ndhN NAD(P)H-quinone oxidoreductase subunit N, chloroplastic in Arabidopsis thaliana [Q9LVM2]

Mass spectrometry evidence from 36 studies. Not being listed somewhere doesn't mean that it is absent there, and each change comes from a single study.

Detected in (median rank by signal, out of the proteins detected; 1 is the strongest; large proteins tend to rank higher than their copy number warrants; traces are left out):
• rosette; rank 1000 of 3800 (3 studies, 780 to 1300)
• whole plant; rank 1200 of 4600 (3 studies, 790 to 1400)
• shoot; rank 1300 of 4100 (4 studies, 1100 to 1800)
• leaf; rank 1100 of 2600 (7 studies, 900 to 2100)
• seedling; rank 1600 of 4500 (12 studies, middle half 1400 to 2600)
• seedling (Arabidopsis thaliana with Actinacidiphila bryophytorum); rank 1200 of 2400 (1 study)
• seedling (Arabidopsis thaliana with Actinacidiphila cocklensis); rank 1300 of 2400 (1 study)
• leaf epidermis (Arabidopsis thaliana with Fusarium graminearum); rank 2300 of 3600 (1 study)

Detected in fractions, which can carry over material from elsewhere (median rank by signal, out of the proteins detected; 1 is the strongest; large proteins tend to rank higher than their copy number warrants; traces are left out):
• shoot, thylakoids; rank 200 of 2600 (1 study)
• leaf, thylakoid membranes; rank 210 of 1100 (3 studies, 150 to 240)
• chloroplasts; rank 450 of 3700 (1 study)
• leaf, cell wall; rank 610 of 2300 (1 study)

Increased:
• 48 h white light vs 0 h (etiolated) — whole seedlings of Arabidopsis thaliana Col-0 grown 3 days in the dark — 1.9-fold (n=3)
• 72 h white light vs 0 h (etiolated) — whole seedlings of Arabidopsis thaliana Col-0 grown 3 days in the dark — 3.2-fold (n=3)
• 96 h white light vs 0 h (etiolated) — whole seedlings of Arabidopsis thaliana Col-0 grown 3 days in the dark — 3.3-fold (n=3)

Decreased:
• iron deficiency vs control — rosette leaves of hydroponically grown Arabidopsis thaliana Col-0 plants — 2.7-fold (n=4)
• simultaneous copper and iron deficiency vs control — rosette leaves of hydroponically grown Arabidopsis thaliana Col-0 plants — 2.6-fold (n=4)
• gun1-101 clpc1 double mutant (20 days) vs wild type (11 days) — seedlings of Arabidopsis thaliana Col-0 — 3.1-fold (n=3)
• 150 mM NaCl for 2 days vs untreated, in Col-0 — seedlings of Arabidopsis thaliana Col-0 — 2.9-fold (n=3)
• lincomycin vs untreated, in gun1-102 mutant — 6-day-old Arabidopsis thaliana gun1-102 mutant seedlings — quantified only in gun1 control (n=3)

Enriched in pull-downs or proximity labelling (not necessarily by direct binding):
• M1-linked tetraubiquitin pull-down vs monoubiquitin — pull-downs from leaves of four-week-old Arabidopsis thaliana plants 24 h after inoculation with Pseudomonas syringae pv. maculicola ES4326 — quantified only in M1 chains (n=3)